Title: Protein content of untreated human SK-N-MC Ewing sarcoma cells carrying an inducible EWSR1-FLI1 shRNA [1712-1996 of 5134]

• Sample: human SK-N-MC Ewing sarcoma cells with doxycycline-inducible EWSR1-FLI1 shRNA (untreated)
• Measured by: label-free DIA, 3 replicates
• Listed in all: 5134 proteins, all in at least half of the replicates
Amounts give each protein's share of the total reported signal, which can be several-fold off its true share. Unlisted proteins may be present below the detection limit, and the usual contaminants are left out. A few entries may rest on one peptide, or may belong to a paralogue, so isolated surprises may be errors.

Tyrosine-protein kinase CSK (CSK): 73 ppm; YTH domain-containing family protein 2 (YTHDF2): 73 ppm; Serine/arginine-rich splicing factor 4 (SRSF4): 73 ppm; Cytoplasmic dynein 1 light intermediate chain 2 (DYNC1LI2): 72 ppm; Ankycorbin (RAI14): 72 ppm; Reticulon-1 (RTN1): 72 ppm; Protein LSM14 homolog A (LSM14A): 72 ppm; Pterin-4-alpha-carbinolamine dehydratase 2 (PCBD2): 72 ppm; Periodic tryptophan protein 1 homolog (PWP1): 72 ppm; ATP synthase F(0) complex subunit k, mitochondrial (ATP5MK): 72 ppm; Protein VAC14 homolog (VAC14): 72 ppm; Ankyrin repeat and LEM domain-containing protein 2 (ANKLE2): 72 ppm; Ubiquitin-protein ligase E3A (UBE3A): 72 ppm; Density-regulated protein (DENR): 72 ppm; Myelin expression factor 2 (MYEF2): 72 ppm; Small ribosomal subunit protein eS26 (RPS26): 71 ppm.
Ribosome biogenesis regulatory protein homolog (RRS1): 71 ppm; Translocon-associated protein subunit gamma (SSR3): 71 ppm; Serine/threonine-protein phosphatase 2A 56 kDa regulatory subunit delta isoform (PPP2R5D): 71 ppm; Serine/threonine-protein phosphatase 6 regulatory subunit 1 (PPP6R1): 71 ppm; Serine/threonine-protein kinase 4 (STK4): 71 ppm; Chromatin target of PRMT1 protein (CHTOP): 71 ppm; U4/U6 small nuclear ribonucleoprotein Prp31 (PRPF31): 71 ppm; Serine/threonine-protein kinase 26 (STK26): 71 ppm; Small ribosomal subunit protein mS37 (CHCHD1): 71 ppm; Chromosome-associated kinesin KIF4A (KIF4A): 71 ppm; Phosphoenolpyruvate carboxykinase [GTP], mitochondrial (PCK2): 71 ppm; ATP-dependent DNA helicase Q1 (RECQL): 71 ppm; Small ribosomal subunit protein mS39 (PTCD3): 71 ppm; MKI67 FHA domain-interacting nucleolar phosphoprotein (NIFK): 71 ppm; BH3-interacting domain death agonist (BID): 71 ppm; Tyrosine-protein phosphatase non-receptor type 23 (PTPN23): 71 ppm.
Dual specificity mitogen-activated protein kinase kinase 2 (MAP2K2): 71 ppm; Bifunctional coenzyme A synthase (COASY): 71 ppm; Cullin-2 (CUL2): 71 ppm; Transmembrane emp24 domain-containing protein 9 (TMED9): 70 ppm; Golgin subfamily A member 4 (GOLGA4): 70 ppm; Plasma membrane calcium-transporting ATPase 4 (ATP2B4): 70 ppm; Cytospin-A (SPECC1L): 70 ppm; Spliceosome-associated protein CWC27 homolog (CWC27): 70 ppm; Pre-mRNA-splicing factor SYF1 (XAB2): 70 ppm; Splicing factor 3B subunit 6 (SF3B6): 70 ppm; Testis-expressed protein 10 (TEX10): 70 ppm; N-terminal Xaa-Pro-Lys N-methyltransferase 1 (NTMT1): 70 ppm; Membrane-associated guanylate kinase, WW and PDZ domain-containing protein 3 (MAGI3): 70 ppm; Oxysterol-binding protein-related protein 8 (OSBPL8): 70 ppm; Transmembrane protein 33 (TMEM33): 69 ppm; Guanine nucleotide-binding protein G(I)/G(S)/G(O) subunit gamma-5 (GNG5): 69 ppm.
InaD-like protein (PATJ): 69 ppm; SWI/SNF-related matrix-associated actin-dependent regulator of chromatin subfamily A member 4 (SMARCA4): 69 ppm; Anoctamin-6 (ANO6): 69 ppm; Adenylosuccinate synthetase isozyme 2 (ADSS2): 69 ppm; E3 ubiquitin-protein ligase ARIH1 (ARIH1): 69 ppm; Ribosome biogenesis protein BRX1 homolog (BRIX1): 69 ppm; Zinc finger Ran-binding domain-containing protein 2 (ZRANB2): 69 ppm; Nuclear pore complex protein Nup50 (NUP50): 69 ppm; tRNA N6-adenosine threonylcarbamoyltransferase (OSGEP): 69 ppm; Guanine nucleotide-exchange factor SEC12 (PREB): 69 ppm; NAD(P)H dehydrogenase [quinone] 1 (NQO1): 69 ppm; Epididymis-specific alpha-mannosidase (MAN2B2): 69 ppm; OCIA domain-containing protein 1 (OCIAD1): 69 ppm; Protein MEMO1 (MEMO1): 68 ppm; Palladin (PALLD): 68 ppm; ATP-dependent RNA helicase DHX8 (DHX8): 68 ppm.
Prolow-density lipoprotein receptor-related protein 1 (LRP1): 68 ppm; Protein transport protein Sec23A (SEC23A): 68 ppm; Ataxin-2 (ATXN2): 68 ppm; Transcription initiation factor IIB (GTF2B): 68 ppm; Mannosyl-oligosaccharide glucosidase (MOGS): 68 ppm; Serine/threonine-protein kinase ATR (ATR): 68 ppm; Monoacylglycerol lipase ABHD6 (ABHD6): 68 ppm; Enhancer of mRNA-decapping protein 3 (EDC3): 68 ppm; MICAL-like protein 1 (MICALL1): 67 ppm; Cysteine and glycine-rich protein 1 (CSRP1): 67 ppm; Ankyrin-2 (ANK2): 67 ppm; Glycogen [starch] synthase, muscle (GYS1): 67 ppm; Inositol 1,4,5-trisphosphate-gated calcium channel ITPR2 (ITPR2): 67 ppm; Chromobox protein homolog 1 (CBX1): 67 ppm; Ras-related protein Rab-5A (RAB5A): 67 ppm; Nondiscriminating glutamyl-tRNA synthetase EARS2, mitochondrial (EARS2): 67 ppm.
Protein FAM98A (FAM98A): 67 ppm; Serine/threonine-protein kinase RIO2 (RIOK2): 67 ppm; TIP41-like protein (TIPRL): 67 ppm; Protein mono-ADP-ribosyltransferase PARP9 (PARP9): 67 ppm; Prenylcysteine oxidase 1 (PCYOX1): 67 ppm; Armadillo repeat-containing protein 6 (ARMC6): 67 ppm; Amyloid-beta precursor protein (APP): 67 ppm; Galactokinase (GALK1): 67 ppm; Heme oxygenase 2 (HMOX2): 67 ppm; E3 ubiquitin-protein ligase BRE1A (RNF20): 66 ppm; Copine-1 (CPNE1): 66 ppm; Rab GTPase-binding effector protein 1 (RABEP1): 66 ppm; PDZ domain-containing protein GIPC1 (GIPC1): 66 ppm; Metaxin-1 (MTX1): 66 ppm; Signal peptide peptidase (HM13): 66 ppm; CASP8 and FADD-like apoptosis regulator (CFLAR): 66 ppm.
Lysosomal alpha-mannosidase (MAN2B1): 66 ppm; Chaperone Ric-8A (RIC8A): 66 ppm; Polyribonucleotide nucleotidyltransferase 1, mitochondrial (PNPT1): 66 ppm; Collagen alpha-1(XVI) chain (COL16A1): 66 ppm; HEAT repeat-containing protein 1 (HEATR1): 66 ppm; rRNA methyltransferase 1, mitochondrial (MRM1): 66 ppm; E3 ubiquitin-protein ligase CHIP (STUB1): 66 ppm; ATP synthase peripheral stalk subunit d, mitochondrial (ATP5PD): 66 ppm; Transcriptional regulator QRICH1 (QRICH1): 66 ppm; Phosphatidylinositol-binding clathrin assembly protein (PICALM): 66 ppm; Peptidyl-prolyl cis-trans isomerase-like 4 (PPIL4): 65 ppm; Electron transfer flavoprotein subunit beta (ETFB): 65 ppm; Serine/threonine-protein kinase VRK1 (VRK1): 65 ppm; Collagen alpha-1(VI) chain (COL6A1): 65 ppm; DENN domain-containing protein 5A (DENND5A): 65 ppm; Transcription initiation factor TFIID subunit 1 (TAF1): 65 ppm.
Large ribosomal subunit protein uL11m (MRPL11): 65 ppm; Polymerase delta-interacting protein 3 (POLDIP3): 65 ppm; Replication protein A 14 kDa subunit (RPA3): 65 ppm; Ubiquilin-2 (UBQLN2): 65 ppm; Pre-mRNA-splicing factor ATP-dependent RNA helicase PRP16 (DHX38): 65 ppm; THUMP domain-containing protein 1 (THUMPD1): 65 ppm; AT-rich interactive domain-containing protein 1A (ARID1A): 65 ppm; RNA 3'-terminal phosphate cyclase (RTCA): 65 ppm; Probable helicase senataxin (SETX): 65 ppm; F-box only protein 22 (FBXO22): 65 ppm; Large ribosomal subunit protein mL38 (MRPL38): 64 ppm; Caspase-7 (CASP7): 64 ppm; SRSF protein kinase 1 (SRPK1): 64 ppm; Neurobeachin-like protein 2 (NBEAL2): 64 ppm; Epidermal growth factor receptor substrate 15-like 1 (EPS15L1): 64 ppm; Chromodomain-helicase-DNA-binding protein 3 (CHD3): 64 ppm.
KN motif and ankyrin repeat domain-containing protein 1 (KANK1): 64 ppm; DNA polymerase alpha subunit B (POLA2): 64 ppm; Inosine-5'-monophosphate dehydrogenase 1 (IMPDH1): 64 ppm; RalBP1-associated Eps domain-containing protein 1 (REPS1): 64 ppm; Unconventional myosin-Ib (MYO1B): 64 ppm; Protein Niban 2 (NIBAN2): 64 ppm; CCAAT/enhancer-binding protein zeta (CEBPZ): 63 ppm; S-adenosylhomocysteine hydrolase-like protein 1 (AHCYL1): 63 ppm; Programmed cell death protein 6 (PDCD6): 63 ppm; Small ribosomal subunit protein mS34 (MRPS34): 63 ppm; Poly(A) RNA polymerase, mitochondrial (MTPAP): 63 ppm; GTP-binding protein Rheb (RHEB): 63 ppm; WD repeat-containing protein 36 (WDR36): 63 ppm; Trinucleotide repeat-containing gene 6B protein (TNRC6B): 63 ppm; SR-related and CTD-associated factor 4 (SCAF4): 63 ppm; Crooked neck-like protein 1 (CRNKL1): 63 ppm.
Large ribosomal subunit protein uL4m (MRPL4): 63 ppm; Alpha-1,6-mannosyl-glycoprotein 2-beta-N-acetylglucosaminyltransferase (MGAT2): 63 ppm; Microtubule-associated protein 1A (MAP1A): 63 ppm; Symplekin (SYMPK): 63 ppm; Exosome complex component RRP45 (EXOSC9): 63 ppm; Protein FAM98B (FAM98B): 63 ppm; Corrinoid adenosyltransferase MMAB (MMAB): 62 ppm; Ephrin-B1 (EFNB1): 62 ppm; Adenosine 5'-monophosphoramidase HINT1 (HINT1): 62 ppm; Protein LZIC (LZIC): 62 ppm; LINE-1 retrotransposable element ORF1 protein (L1RE1): 62 ppm; Diphosphoinositol polyphosphate phosphohydrolase 2 (NUDT4): 62 ppm; RNA 2'-O-methyltransferase FBLL1 (FBLL1): 62 ppm; 45 kDa calcium-binding protein (SDF4): 62 ppm; Porphobilinogen deaminase (HMBS): 62 ppm; Pyridoxal-dependent decarboxylase domain-containing protein 1 (PDXDC1): 62 ppm.
Nuclear pore complex protein Nup88 (NUP88): 62 ppm; Small nuclear ribonucleoprotein F (SNRPF): 62 ppm; Kinesin-like protein KIF11 (KIF11): 62 ppm; BRCA2 and CDKN1A-interacting protein (BCCIP): 62 ppm; RNA polymerase II-associated factor 1 homolog (PAF1): 62 ppm; Ganglioside-induced differentiation-associated protein 1 (GDAP1): 62 ppm; Elongator complex protein 2 (ELP2): 62 ppm; Methylthioribose-1-phosphate isomerase (MRI1): 62 ppm; Small subunit processome component 20 homolog (UTP20): 62 ppm; Erlin-1 (ERLIN1): 62 ppm; Ubiquitin conjugation factor E4 B (UBE4B): 62 ppm; tRNA (guanine(26)-N(2))-dimethyltransferase (TRMT1): 62 ppm; Dipeptidyl peptidase 9 (DPP9): 61 ppm; La-related protein 7 (LARP7): 61 ppm; Sorting nexin-3 (SNX3): 61 ppm; Something about silencing protein 10 (UTP3): 61 ppm.
LIM domain and actin-binding protein 1 (LIMA1): 61 ppm; Small COPII coat GTPase SAR1B (SAR1B): 61 ppm; Anaphase-promoting complex subunit 7 (ANAPC7): 61 ppm; Peptidyl-prolyl cis-trans isomerase H (PPIH): 61 ppm; ADP-ribosylation factor-like protein 6-interacting protein 4 (ARL6IP4): 61 ppm; Ubiquitin-like domain-containing CTD phosphatase 1 (UBLCP1): 61 ppm; Syntaxin-11 (STX11): 61 ppm; E3 ubiquitin-protein ligase MYCBP2 (MYCBP2): 61 ppm; Hepatoma-derived growth factor-related protein 2 (HDGFL2): 61 ppm; Dedicator of cytokinesis protein 7 (DOCK7): 61 ppm; Protein LTV1 homolog (LTV1): 60 ppm; NHP2-like protein 1 (SNU13): 60 ppm; Nidogen-2 (NID2): 60 ppm; Pre-mRNA-processing factor 17 (CDC40): 60 ppm; A-kinase anchor protein 8-like (AKAP8L): 60 ppm; Gamma-tubulin complex component 3 (TUBGCP3): 60 ppm.
Lysosome membrane protein 2 (SCARB2): 60 ppm; Coiled-coil domain-containing protein 124 (CCDC124): 60 ppm; Putative RNA-binding protein Luc7-like 1 (LUC7L): 60 ppm; Tubulin-specific chaperone E (TBCE): 60 ppm; Beta-arrestin-1 (ARRB1): 60 ppm; Enhancer of rudimentary homolog (ERH): 60 ppm; Transmembrane emp24 domain-containing protein 2 (TMED2): 60 ppm; Probable ATP-dependent RNA helicase DHX37 (DHX37): 60 ppm; Cyclin-dependent kinase 5 (CDK5): 60 ppm; NADH dehydrogenase [ubiquinone] 1 beta subcomplex subunit 5, mitochondrial (NDUFB5): 60 ppm; Tumor protein D54 (TPD52L2): 60 ppm; Mannose-P-dolichol utilization defect 1 protein (MPDU1): 60 ppm; Signal peptidase complex subunit 2 (SPCS2): 60 ppm; Origin recognition complex subunit 3 (ORC3): 60 ppm; Protein Red (IK): 60 ppm; Electrogenic aspartate/glutamate antiporter SLC25A12, mitochondrial (SLC25A12): 60 ppm.
Glyoxylate reductase/hydroxypyruvate reductase (GRHPR): 59 ppm; Biogenesis of lysosome-related organelles complex 1 subunit 6 (BLOC1S6): 59 ppm; Protein NipSnap homolog 1 (NIPSNAP1): 59 ppm; Uveal autoantigen with coiled-coil domains and ankyrin repeats (UACA): 59 ppm; Mitochondrial Rho GTPase 2 (RHOT2): 59 ppm; E3 ubiquitin-protein ligase BRE1B (RNF40): 59 ppm; Leukosialin (SPN): 59 ppm; Methylcrotonoyl-CoA carboxylase subunit alpha, mitochondrial (MCCC1): 59 ppm; Protein mono-ADP-ribosyltransferase TIPARP (TIPARP): 59 ppm; Mechanosensitive cation channel TMEM63A (TMEM63A): 59 ppm; General transcription factor IIF subunit 2 (GTF2F2): 59 ppm; E3 ubiquitin-protein ligase listerin (LTN1): 59 ppm; H/ACA ribonucleoprotein complex subunit 2 (NHP2): 59 ppm; ATP synthase F(0) complex subunit e, mitochondrial (ATP5ME): 59 ppm; Zinc finger protein 428 (ZNF428): 59 ppm; Neurochondrin (NCDN): 59 ppm.
Xaa-Pro dipeptidase (PEPD): 59 ppm; Exportin-4 (XPO4): 59 ppm; MICOS complex subunit MIC27 (APOOL): 59 ppm; Gamma-glutamyl hydrolase (GGH): 58 ppm; Bifunctional methylenetetrahydrofolate dehydrogenase/cyclohydrolase, mitochondrial (MTHFD2): 58 ppm; Neurofascin (NFASC): 58 ppm; COP9 signalosome complex subunit 6 (COPS6): 58 ppm; Whirlin (WHRN): 58 ppm; NADH dehydrogenase [ubiquinone] 1 alpha subcomplex subunit 13 (NDUFA13): 58 ppm; Programmed cell death protein 4 (PDCD4): 58 ppm; Bifunctional 3'-phosphoadenosine 5'-phosphosulfate synthase 1 (PAPSS1): 58 ppm; Transmembrane protein 126A (TMEM126A): 58 ppm; Translation initiation factor IF-2, mitochondrial (MTIF2): 58 ppm; Melanoma-associated antigen D1 (MAGED1): 58 ppm; Propionyl-CoA carboxylase alpha chain, mitochondrial (PCCA): 58 ppm; Actin-related protein 2/3 complex subunit 5-like protein (ARPC5L): 58 ppm.
ATP-dependent Clp protease proteolytic subunit, mitochondrial (CLPP): 58 ppm; Transportin-2 (TNPO2): 58 ppm; Sepiapterin reductase (SPR): 58 ppm; Myosin-11 (MYH11): 58 ppm; Alpha-adducin (ADD1): 58 ppm; Oxysterol-binding protein-related protein 9 (OSBPL9): 58 ppm; Probable rRNA-processing protein EBP2 (EBNA1BP2): 58 ppm; Integrin alpha-1 (ITGA1): 57 ppm; Thioredoxin-like protein 4A (TXNL4A): 57 ppm; Nucleoredoxin (NXN): 57 ppm; Protein TASOR (TASOR): 57 ppm; Rho-associated protein kinase 2 (ROCK2): 57 ppm; Diphosphomevalonate decarboxylase (MVD): 57 ppm; 26S proteasome non-ATPase regulatory subunit 9 (PSMD9): 57 ppm; Alpha-endosulfine (ENSA): 57 ppm; Small ribosomal subunit protein uS9m (MRPS9): 57 ppm.
Large ribosomal subunit protein uL24m (MRPL24): 57 ppm; Large ribosomal subunit protein uL23m (MRPL23): 57 ppm; Disintegrin and metalloproteinase domain-containing protein 15 (ADAM15): 57 ppm; Pseudouridylate synthase 7 homolog (PUS7): 57 ppm; Nucleoporin Nup43 (NUP43): 57 ppm; Nitric oxide synthase-interacting protein (NOSIP): 57 ppm; Guanylate-binding protein 2 (GBP2): 57 ppm; DCC-interacting protein 13-alpha (APPL1): 57 ppm; MICOS complex subunit MIC19 (CHCHD3): 57 ppm; TRPM8 channel-associated factor 1 (TCAF1): 57 ppm; EF-hand domain-containing protein D1 (EFHD1): 57 ppm; NADPH:adrenodoxin oxidoreductase, mitochondrial (FDXR): 57 ppm; Probable ATP-dependent RNA helicase DDX27 (DDX27): 57 ppm; Exosome complex component CSL4 (EXOSC1): 57 ppm; Ferrochelatase, mitochondrial (FECH): 56 ppm; Pericentrin (PCNT): 56 ppm.
RNA-binding protein NOB1 (NOB1): 56 ppm; Polynucleotide 5'-hydroxyl-kinase NOL9 (NOL9): 56 ppm; Serine/threonine-protein kinase PRP4 homolog (PRP4K): 56 ppm; DNA fragmentation factor subunit alpha (DFFA): 56 ppm; Syntaxin-12 (STX12): 56 ppm; COP9 signalosome complex subunit 5 (COPS5): 56 ppm; Serine hydroxymethyltransferase, cytosolic (SHMT1): 56 ppm; Dipeptidyl peptidase 1 (CTSC): 56 ppm; Galectin-3-binding protein (LGALS3BP): 56 ppm; Derlin-2 (DERL2): 56 ppm; SWI/SNF-related matrix-associated actin-dependent regulator of chromatin subfamily D member 1 (SMARCD1): 56 ppm; Decreased expression in renal and prostate cancer protein (DERPC): 56 ppm; Peroxiredoxin-like 2A (PRXL2A): 56 ppm.